Pi4KIIalpha – Phosphatidylinositol 4-kinase type 2, Drosophila melanogaster [Q9VND3]

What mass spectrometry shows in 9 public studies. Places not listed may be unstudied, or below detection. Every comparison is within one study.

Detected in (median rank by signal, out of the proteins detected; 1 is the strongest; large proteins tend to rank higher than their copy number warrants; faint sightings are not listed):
- head  rank 1700 of 5800 (2 studies, 950 to 2400)
- S2R+ cells  rank 1600 of 4200 (1 study)
- prepupa  rank 3300 of 6900 (1 study)
- testis  rank 3100 of 5700 (1 study)
- larva  rank 3500 of 5100 (2 studies)

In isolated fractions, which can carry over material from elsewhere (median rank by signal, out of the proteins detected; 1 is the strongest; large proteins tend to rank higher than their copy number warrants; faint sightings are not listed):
- S2 cells, lipid droplets  rank 1000 of 4100 (1 study)

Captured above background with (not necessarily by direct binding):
- active TurboID-Rab2 Q65L vs inactive TurboID-Rab2 S20N — streptavidin pull-downs of biotinylated proteins from flies with pan-neuronal expression of TurboID-Rab2 — 4x (n=4)
- detour:GFP pull-down vs GFP alone — anti-GFP pull-downs from Drosophila S2 cells vs anti-GFP pull-downs from Drosophila S2 cells expressing GFP — quantified only in detour:GFP (n=3)